Ints14 – Integrator complex subunit 14 in Rattus norvegicus [Q66H58]

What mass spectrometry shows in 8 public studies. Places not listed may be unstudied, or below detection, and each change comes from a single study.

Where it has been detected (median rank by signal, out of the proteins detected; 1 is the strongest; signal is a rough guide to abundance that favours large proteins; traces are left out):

• RCS cells  #2000 of 3400 (1 study)
• INS-1 832/13 cells  #2000 of 3200 (1 study)
• thymus  #2200 of 3800 (1 study)
• oligodendrocyte precursor cells  #2100 of 3400 (1 study)
• INS-1E cells  #4300 of 10000 (1 study)
• cultured neuronal cells  #3500 of 6300 (1 study)
• heart primordium  #4200 of 7200 (1 study)
• neurointermediate lobe of pituitary  #4200 of 7000 (1 study)
• primitive heart tube  #4600 of 7100 (1 study)

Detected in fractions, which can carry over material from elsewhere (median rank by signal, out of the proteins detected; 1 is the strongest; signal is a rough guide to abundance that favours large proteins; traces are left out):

• INS-1E cells, nucleus  #1500 of 9300 (1 study)

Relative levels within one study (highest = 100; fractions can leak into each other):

• fractions of INS-1E cells: nucleus 100, membranes 25, whole 18, cytoplasm 3

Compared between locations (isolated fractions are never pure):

• Rattus norvegicus INS-1E cells | cytoplasm vs total lysate | 8.2× lower (n=3)
• Rattus norvegicus INS-1E cells | nucleus vs total lysate | 5.5× higher (n=3)